## Mus musculus Pacsin1 Protein kinase C and casein kinase substrate in neurons protein 1

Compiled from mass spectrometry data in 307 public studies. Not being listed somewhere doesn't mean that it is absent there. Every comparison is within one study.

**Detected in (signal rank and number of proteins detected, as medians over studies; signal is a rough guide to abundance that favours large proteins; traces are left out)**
• frontal cortex; #75 of 4200 (3 studies, 29 to 82)
• olfactory bulb; #75 of 3600 (3 studies, 30 to 160)
• midbrain; #90 of 5100 (1 study)
• prefrontal cortex; #96 of 5600 (4 studies, 52 to 130)
• cultured hippocampal neurons; #92 of 4400 (1 study)
• thalamus; #120 of 5200 (2 studies, 110 to 130)
• striatum; #120 of 4700 (11 studies, middle half 94 to 170)
• ventral tegmental area; #110 of 3200 (1 study)
• hippocampus; #130 of 4100 (49 studies, middle half 91 to 190)
• cerebral cortex; #140 of 4500 (15 studies, middle half 110 to 220)
• hypothalamus; #140 of 3900 (9 studies, middle half 130 to 170)
• brain; #150 of 4400 (48 studies, middle half 97 to 230)
• corpus callosum; #170 of 5100 (2 studies, 140 to 210)
• motor cortex; #110 of 2100 (1 study)
• cortex; #140 of 2500 (5 studies, 74 to 2300)
• nucleus accumbens; #120 of 1700 (4 studies, 66 to 170)
• caudate putamen; #110 of 1500 (1 study)
• Purkinje cells; #160 of 2600 (1 study)
• dentate gyrus; #190 of 3800 (2 studies, 62 to 320)
• medial forebrain bundle; #130 of 1500 (1 study)
• cerebellum; #220 of 3500 (12 studies, middle half 160 to 320)
• medial prefrontal cortex; #180 of 2400 (1 study)
• ventral mesencephalon; #140 of 1500 (1 study)
• hippocampal CA pyramidal cell layer; #230 of 3800 (1 study)
• retina; #220 of 3000 (16 studies, middle half 160 to 360)
• peripheral nerve; #220 of 2900 (1 study)
• neural retina; #320 of 6200 (2 studies, 160 to 480)
• hippocampal graft (Homo sapiens with Mus musculus); #390 of 7600 (1 study)
• spinal cord; #270 of 3300 (6 studies, 140 to 410)
• brainstem; #340 of 5000 (2 studies, 270 to 420)
• dentate gyrus granule cell layer; #320 of 3700 (1 study)
• forebrain; #360 of 4700 (2 studies, 86 to 630)
• primary neurons; #370 of 5000 (2 studies, 310 to 430)
• circle of Willis; #500 of 4000 (1 study)
• forebrain excitatory neurons; #570 of 4700 (1 study)
• mixed forebrain culture; #530 of 3300 (1 study)
• hippocampal neurons; #810 of 7300 (2 studies, 790 to 820)
• dorsal root ganglion; #850 of 7900 (3 studies, 420 to 950)
• cortico-hippocampal neurons; #610 of 3800 (1 study)
• cone photoreceptors; #340 of 1100 (1 study)
• sciatic nerve; #760 of 5500 (6 studies, 240 to 1200)
• brain interstitial fluid; #340 of 510 (1 study)
• astrocytes; #1200 of 6200 (1 study)
• cerebral microvessels; #760 of 2300 (1 study)
• CD4+ T cells; #1400 of 7100 (7 studies, 760 to 4200)
• activated CD4+ T cells; #1200 of 4600 (2 studies)
• hippocampal slice culture; #730 of 1800 (1 study)
• cortical neurons; #1300 of 4900 (7 studies, 300 to 3000)
• naive CD8+ T cells; #1300 of 4700 (2 studies, 1200 to 1400)
• suprachiasmatic nucleus; #870 of 1500 (1 study)
• inhibitory forebrain neurons; #1400 of 3800 (1 study)
• intestine; #2000 of 7800 (2 studies, 1300 to 2600)
• naive CD4+ T cells; #1400 of 3500 (4 studies, 840 to 1800)
• lymph node T cells; #2200 of 7000 (1 study)
• lymph node fibroblastic reticular cells; #1400 of 2800 (1 study)
• cortical neurons (Mus musculus with West Nile virus); #1900 of 4800 (1 study)
• T cells; #2100 of 5100 (2 studies, 910 to 3200)
• B cells; #2300 of 6000 (3 studies, 850 to 2600)
• Pfa1 embryonic fibroblasts; #1600 of 2800 (1 study)
• primary myoblasts; #2000 of 4100 (1 study)
• CD8+ T cells; #2600 of 6900 (6 studies, 1800 to 4600)
• pancreatic islets; #2700 of 7200 (4 studies, 2000 to 3200)
• microglia; #2500 of 6100 (8 studies, middle half 2100 to 3200)
• peritoneal mast cells; #2400 of 4700 (1 study)
• MIN6 cells; #2700 of 5600 (2 studies, 1100 to 4400)
• spleen; #3400 of 8100 (5 studies, 2600 to 5000)
• Th2 cells; #3300 of 7200 (1 study)
• spleen T cells; #2200 of 3300 (1 study)
• NIH-3T3 cells; #2900 of 5700 (1 study)
• lung tumor; #2800 of 4400 (1 study)
• activated splenocytes; #3000 of 5000 (1 study)
• cortical cultures (Mus musculus with Human alphaherpesvirus 1); #2800 of 4100 (1 study)
• embryonic cerebral cortex; #3200 of 5300 (1 study)
• spermatogonia; #3900 of 7300 (1 study)
• epididymal white adipose tissue; #3200 of 4800 (1 study)
• brain endothelial cells; #3500 of 5500 (3 studies, 2800 to 3700)
• Th17 cells; #4000 of 6000 (1 study)
• cultured microglia; #4400 of 7000 (1 study)
• thymus; #4900 of 8000 (1 study)
• embryonic stem cells; #4800 of 7200 (2 studies, 4700 to 5000)
• large intestine; #4900 of 7300 (1 study)
• colon; #6000 of 8800 (1 study)

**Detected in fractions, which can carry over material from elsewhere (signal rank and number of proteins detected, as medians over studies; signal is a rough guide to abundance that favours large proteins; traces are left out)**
• brain, synaptoneurosomes; #80 of 4300 (1 study)
• cerebral cortex, cytosol; #120 of 8200 (1 study)
• striatum synaptosomes, synaptosomes; #75 of 2500 (1 study)
• hippocampus, cytosol; #140 of 7800 (1 study)
• cerebral cortex, synaptic fraction; #65 of 1700 (1 study)
• cerebral cortex, synaptosomes; #130 of 6400 (2 studies, 100 to 150)
• cerebral cortex, synaptoneurosomes; #180 of 5500 (2 studies, 110 to 260)
• synaptosomes; #120 of 2300 (2 studies, 100 to 140)
• hippocampus, soluble fraction; #99 of 1500 (1 study)
• striatum, crude synaptosomes; #76 of 830 (1 study)
• hippocampus, synaptosomes; #170 of 3900 (6 studies, 85 to 410)
• retina photoreceptor segments, photoreceptor segments; #160 of 3000 (1 study)
• brain, mitochondria; #160 of 2700 (2 studies, 140 to 190)
• hippocampus, FACS-sorted mossy fiber synaptosomes; #160 of 2400 (1 study)
• retina outer nuclear layer, outer nuclear layer; #190 of 3200 (1 study)
• striatum, synaptosomes; #220 of 4300 (2 studies, 140 to 300)
• cerebellum, synaptic membranes; #210 of 3000 (1 study)
• spinal cord, insoluble fraction; #260 of 3800 (1 study)
• inferior colliculus, synaptosome-enriched P2 fraction; #290 of 4700 (1 study)
• brain, synaptic vesicles; #250 of 3100 (1 study)
• cortical neuron neurites, neurites; #310 of 4500 (1 study)
• brain, peptide fraction (molecular weight cut-off filtrate); #120 of 630 (1 study)
• striatum, extracellular vesicles; #140 of 790 (1 study)
• striatum, synaptic mitochondria; #160 of 1000 (1 study)
• brain, extracellular vesicles; #220 of 1700 (4 studies, 150 to 480)
• striatum, synaptic membranes; #260 of 2400 (1 study)
• hippocampus, P2 membrane fraction; #290 of 2900 (1 study)
• brain, membranes; #330 of 3700 (4 studies, 52 to 540)
• brain, synaptosomes; #240 of 1800 (1 study)
• hippocampus, synaptic membranes; #320 of 2900 (1 study)
• prefrontal cortex, synaptic membranes; #370 of 3100 (1 study)
• brain and spinal cord, myelin; #450 of 4400 (1 study)
• cortical neuron soma, soma; #560 of 5800 (1 study)
• forebrain, integral membranes; #390 of 1900 (1 study)
• cerebral cortex, synaptic membranes; #320 of 1100 (1 study)
• retina, membranes; #680 of 4200 (1 study)
• frontal cortex, synaptosomes; #690 of 3000 (1 study)
• brain, nucleus; #740 of 3100 (1 study)
• brain microvessels, microvascular fragments; #1700 of 9100 (1 study)

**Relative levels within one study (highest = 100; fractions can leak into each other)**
• telencephalon 100, cerebellum 72, skeletal muscle 61, spleen 42, down to liver 26
• brain 100, kidney 15, liver 13
• brain 100, liver 13, kidney 9
• brain 100, heart 5, spleen 3, small intestine 3, down to stomach 2
• dorsal spinal cord 100, sciatic nerve 33, dorsal root ganglion 25, paw skin 1
• cone photoreceptors 100, retina 66, rod photoreceptors 29

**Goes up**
• rapamycin vs no rapamycin, both with anti-IgM + anti-CD40 + IL-4 — primary B cells from mouse lymph nodes, activated in culture — 2.5x (n=3)
• anti-IgM (40 h) vs naive — B cells purified from lymph nodes of adult C57BL/6 mice — 1.7x (n=3)
• anti-IgM + IL-4 (40 h) vs naive — B cells purified from lymph nodes of adult C57BL/6 mice — 1.6x (n=3)
• 4 weeks vs 1 week of age — brain of C57BL/6J mice — 7x (n=9)
• PD184352 (2 uM) vs no inhibitor, both GP33-stimulated for 24 h — CD8 T cells sorted from lymph nodes of P14 TCR-transgenic mice after in vitro peptide stimulation — 1.5x (n=3)
• APP NL-G-F knock-in vs wild type, 6 months old — CD11b-positive microglia isolated from cerebrum of mice — 4x (n=3)
• APP NL-G-F knock-in vs wild type, 12 months old — CD11b-positive microglia isolated from cerebrum of mice — 6.7x (n=3)
• E15.5 vs E14 — neocortex lysate of CD-1 mice — quantified only in E15.5 (n=3)
• P0 vs E17 — neocortex lysate of CD-1 mice — 2.4x (n=3)
• 14-week-old vs 4-week-old females — sciatic nerve of C57BL/6J mice — 1.6x (n=3)
• early pachytene vs zygotene spermatocytes — sorted male germ cells from mouse testis — quantified only in Early pachytene (n=3)
• 4 weeks vs 1 week of age — spleen of C57BL/6J mice — 4.6x (n=10)

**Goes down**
• activated vs naive — primary B cells from mouse lymph nodes — 2.2x (n=3)
• LPS and IL-4 (24 h) vs naive — CD19+ B cells sorted from lymph nodes of adult C57BL/6 mice — 3x (n=3)
• TLR9 ligand added vs none, in wild-type B cells stimulated with anti-IgM and anti-CD40 — splenic CD23+ B cells from mice, purified and stimulated in vitro — 5.1x (n=4)
• TLR9 ligand added vs none, in Rock1 knockout B cells stimulated with anti-IgM and anti-CD40 — splenic CD23+ B cells from mice, purified and stimulated in vitro — 5.5x (n=4)
• CD3/CD28 activation for 24 h vs non-stimulated, empty vector — primary CD4+ T cells from mice transduced with an empty vector — 1.5x (n=4)
• CD3/CD28 activation for 48 h vs non-stimulated, empty vector — primary CD4+ T cells from mice transduced with an empty vector — 2.3x (n=4)
• CD3/CD28 stimulation for 48 h vs not stimulated, Foxk1 knockout — CD8+ T cells from wild-type mice — 1.8x (n=4)
• heterozygous Chchd10 mutant knock-in vs wild type — heart tissue of mice — 1.3x (n=4)
• 24 h activation with anti-CD3/CD28 vs resting, young mice — naive CD4+ T cells purified from spleens of mice — 1.7x (n=3)
• beta-cell Vps41 knockout vs floxed control — pancreatic islets of female mice — 1.8x (n=3)
• Mfn2 knockout vs control, at 8 weeks — YFP-high sorted Purkinje neurons of mice — 1.6x (n=3)
• spared nerve injury vs sham surgery, 14 days after — sciatic nerve of 4-week-old female mice — 2.1x (n=5)
• spared nerve injury vs sham surgery, 14 days after — sciatic nerve of 4-week-old male mice — 2.4x (n=6)
• glutamatergic neuron-specific Fbxo7 knockout vs wild type — synaptic membrane fraction from striatum of mice — 2x (n=3)
• pathogenic Th2 (TSLP + anti-GITR) vs classical Th2 polarisation, in HDAC1 knockout cells — in vitro polarised CD4+ T cells from spleen and lymph nodes of mice — 2x (n=4)

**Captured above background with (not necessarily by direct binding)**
• anti-IgLON5 antibody-induced IgLON5 cluster proximity labeling vs control IgG labeling — primary hippocampal neurons from wild-type neonatal mice cultured to DIV12, biotinylated by antibody-guided proximity labeling — 2.9x (n=4)
• APEX2 labeling vs APEX2-negative control — streptavidin pull-downs from medial forebrain bundle of adult mice with APEX2 expressed in dopaminergic neurons — 4.2x (n=4)
• TMEM192-3xHA anti-HA LysoIP vs untagged background, cells expressing human APOE3 — anti-HA lysosome immunoprecipitates from mouse Neuro-2a neuroblastoma cells — 970x (n=3)
• Advillin-Cre TurboID vs Cre-negative control, both given biotin water — streptavidin pull-downs from plantar paw skin of adult mice fed biotin water — quantified only in TurboID peripheral terminals (n=9)
• APEX2 labeling vs APEX2-negative control — streptavidin pull-downs from striatum of adult mice with APEX2 expressed in dopaminergic neurons — 8.9x (n=4)
• Anxa1-Cre APEX2 pull-down vs Cre-negative control, Lrrk2 G2019S vehicle — streptavidin pull-downs of APEX2-biotinylated proteins from the striatum of adult mice with Anxa1-Cre-targeted dopamine axons — 6.1x (n=3)
• APEX2 labeling vs APEX2-negative control — streptavidin pull-downs from ventral midbrain of adult mice with APEX2 expressed in dopaminergic neurons — 4.2x (n=4)

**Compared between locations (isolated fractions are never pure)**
• pericentric heterochromatin vs whole nuclei, brain — Mus musculus brain — quantified only in brain nuclei (n=3)
• brain capillary fraction vs whole brain lysate — Mus musculus — 2x lower (n=4)
• isolated brain endothelial cells vs full brain tissue — Mus musculus — 51x lower (n=4)
• cerebellum vs frontal cortex — Mus musculus — 1.5x lower (n=8)
• dorsal spinal cord vs dorsal root ganglia — Mus musculus — 4.1x higher (n=6)
• heart vs skeletal muscle — Mus musculus — 1.9x lower (n=4)
• kidney vs brain — Mus musculus — 6.6x lower (n=2)
• kidney vs brain — Mus musculus — 11x lower (n=2)
• liver vs brain — Mus musculus — 7.7x lower (n=2)
• liver vs brain — Mus musculus — 7.8x lower (n=2)
• pDC vs cDC1 — Mus musculus — 88x higher (n=4)
• pDC vs cDC2 — Mus musculus — 17x higher (n=4)
• telencephalon vs cerebellum — Mus musculus — 1.4x higher (n=4)

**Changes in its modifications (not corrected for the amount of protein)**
• S336 phosphorylation (Q61644): high KCl (56 mM, 5 min) vs low KCl (5.6 mM, 5 min) — cultured hippocampal neurons from mouse embryos (DIV21) — 2x lower (n=4)
• S343 and/or S346 phosphorylation (Q61644): P301S (PS19) tauopathy model vs wild type — brain (anterior left hemisphere) of mice — 2.6x higher (n=4)